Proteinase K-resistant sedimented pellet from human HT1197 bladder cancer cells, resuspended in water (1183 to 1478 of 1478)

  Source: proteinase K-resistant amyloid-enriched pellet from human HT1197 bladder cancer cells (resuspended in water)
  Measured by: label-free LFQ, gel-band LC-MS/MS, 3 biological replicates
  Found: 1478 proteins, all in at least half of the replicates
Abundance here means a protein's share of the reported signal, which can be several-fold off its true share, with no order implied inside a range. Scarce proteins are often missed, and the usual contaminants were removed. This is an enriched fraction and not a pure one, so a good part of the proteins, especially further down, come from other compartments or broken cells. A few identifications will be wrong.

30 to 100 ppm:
  ABHD13
  ACP1
  AGPS
  ANXA4
  AP5B1
  BRI3BP/ARHGEF17
  CDC42BPB
  CDC45
  CERS5
  CHD2
  CIP2A
  CORO1B
  CPT1A
  DHTKD1
  DHX37
  DHX38
  DICER1
  DIS3
  DYM
  EEF1B2
  EHD2
  EIF4E/EIF4E1B
  EPB41L5
  ERAP1
  ESRP2/ESRP1
  EXOSC10
  FAM120A
  FBXL18
  FNTB
  GEMIN5
  GLUD2/GLUD1
  GNL1
  GNL3
  GSK3A
  GTDC1
  GTF3C3
  GYG2
  ITGA6
  KDM2A
  LAMA3
  LRRC40
  LSG1
  LTA4H
  MACF1
  MAP2K4
  MCM5
  MEMO1
  MME
  MOSPD2
  MRPL22
  NADSYN1
  NAP1L4
  NCAPG2
  NDUFS2
  NF1
  NOP58
  NPM3
  NQO1
  NR2F6
  NTMT1
  OSBPL3
  OSBPL8
  P3H1
  PABPC1/PABPC4
  PEX11B
  PGM1
  PITPNB
  PMPCA
  POLD1
  PRDX2
  PSAP
  PSME3
  PSMF1
  PTGES2
  RAD50
  RAP2B/RAP2C/RAP2A
  RFC3
  RICTOR
  RPP30
  SART3
  SCARB1
  SCRIB
  SFPQ
  SH3BP4
  SKIC8
  SLC12A9
  SMARCA4/SMARCA2
  SRR
  STAT3
  STXBP3
  SYMPK
  TAGLN2
  TBC1D9B
  TK1
  TKT
  TLCD1
  TM9SF4
  TMEM43
  TOMM40
  TOP2A
  TRAPPC5
  TRIM25
  TSPAN14
  TUBGCP2
  UBE2O
  UBE3A
  USP34
  USP5
  VPS35L
  VPS53
  XIRP1
  YWHAG

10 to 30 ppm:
  AAAS
  ACADM
  ACAT2
  ACSF2
  ADD1
  ANAPC1
  ANAPC7
  ATAD3C/ATAD3A/ATAD3B
  ATG3
  ATG9A
  ATP13A3
  BRAT1
  BUB3
  C1QTNF6
  CASP4/CASP5
  CCNL1
  CDC123
  CDK11A/CDK11B
  CDK5RAP3
  CISD1
  COG5
  COG6
  CTNNBL1
  CWC22
  DCTN1
  DCUN1D5/DCUN1D4
  DDX46
  DENND10/DENND10P1
  DHRS7
  DHX30
  DIAPH3
  DIP2A/DIP2B
  DNAJA3
  DNAJC16
  DOCK7
  DPYSL3
  DYRK1A
  EFR3A
  ERLIN1
  ERVH48-1
  EXD2
  EYA3
  FANCI
  FARS2
  FIRRM
  FLAD1
  FNTA
  FRY
  FUCA2
  FUT4
  GAK
  GET3
  GMPPB
  GNAI2
  GNB2
  GOLPH3
  GRB7
  GSPT1/GSPT2
  GTF3C5
  GYG1
  HDAC2/HDAC1
  HEATR1
  HEATR3
  HERC4
  HPS5
  INTS3
  IPO8
  IQGAP3
  ITM2B
  ITPA
  ITPR1
  KAT7/KAT8/KAT6B
  KIF5B/KIF5C/KIF5A
  KIFBP
  KLHL22
  L2HGDH
  LNPEP
  LRATD2
  LYPLA1
  MAIP1
  MAP2K1/MAP2K2
  MDN1
  MFSD12
  MRPL13
  MRPL23
  MRPL37
  MRPS15
  MRPS7
  MTREX
  MYCBP2
  MYD88
  NAA10/NAA11
  NAA25
  NAA30
  NBAS
  NCBP2
  NDUFS3
  NOMO3/NOMO1/NOMO2
  NOS3
  NT5DC1
  NTPCR
  NUBP2
  NUBPL
  NUMB/NUMBL
  OGA
  OSBPL10
  OTULIN
  P4HA2
  PAK2/PAK1
  PANK2/PANK3
  PARP9
  PDE12
  PELO
  PIK3R4
  PLD3
  PLEC
  POLE
  PPP1R14B
  PPP1R7
  PPP6C
  PREP
  PRKAR1A
  PRXL2A
  PSMB1
  RAB9A/RAB9B
  RALGAPB
  RDH10
  RNF123
  RPS6KA1
  SACM1L
  SEC62
  SESN2
  SH3TC1
  SKIC3
  SLC29A2
  SLC5A3
  SLC66A3
  SLC7A8
  SMG9
  SMIM7
  SNX24
  SNX29
  SRGAP2/SRGAP2B/SRGAP2C/…
  SRP9
  STAT2
  TAMM41
  TBC1D22A/TBC1D22B
  THADA
  TM9SF2
  TMED3
  TMEM126A
  TMEM256
  TMTC3
  TOR2A
  TRA2A
  TRAF2
  TRAPPC1
  TRMT61A
  TSC2
  TSR1
  TUBA4A
  UBAC2
  UBE4B
  USP15
  USP40
  VPS13A
  VPS16
  VPS33A
  VPS4B/VPS4A/FIGNL1
  WDR6
  XPO6
  YPEL5

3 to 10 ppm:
  ARMC8
  C3orf38
  COG3
  GTPBP6
  HECTD1
  L1RE1
  PLCB3
  POLRMT
  PPP6R2
  RCN2
  SERPINE1
  XPO4